# BIP5 – Heat shock 70 kDa protein BIP5 in Oryza sativa

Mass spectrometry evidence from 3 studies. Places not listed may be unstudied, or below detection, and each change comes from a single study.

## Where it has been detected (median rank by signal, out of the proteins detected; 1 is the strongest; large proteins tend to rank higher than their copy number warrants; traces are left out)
* anther; #590 of 1600 (1 study)
* leaf; #1500 of 7700 (2 studies, 140 to 2800)
* seed; #2600 of 6000 (1 study)